# Drosophila melanogaster Wdr37 – WD repeat-containing protein 37

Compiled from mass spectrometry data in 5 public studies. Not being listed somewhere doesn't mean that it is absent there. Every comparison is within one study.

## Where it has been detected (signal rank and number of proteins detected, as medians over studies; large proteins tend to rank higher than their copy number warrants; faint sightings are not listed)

• prepupa: #1700 of 6900 (1 study)
• head: #2100 of 5800 (2 studies, 2000 to 2200)
• larva: #2200 of 5000 (1 study)
• testis: #2600 of 5700 (1 study)
• S2R+ cells: #2300 of 4200 (1 study)